## PADG_01479, Gamma-glutamyltransferase, Paracoccidioides brasiliensis

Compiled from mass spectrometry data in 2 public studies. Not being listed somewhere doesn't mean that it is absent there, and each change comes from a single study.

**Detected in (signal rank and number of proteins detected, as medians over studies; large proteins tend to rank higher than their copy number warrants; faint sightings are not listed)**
- yeast cells: no. 310 of 1200 (1 study)
- cultured cells: no. 690 of 1800 (1 study)

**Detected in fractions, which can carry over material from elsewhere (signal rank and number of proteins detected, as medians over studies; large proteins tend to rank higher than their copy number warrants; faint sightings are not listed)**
- cultured cells, extracellular vesicles: no. 170 of 660 (1 study)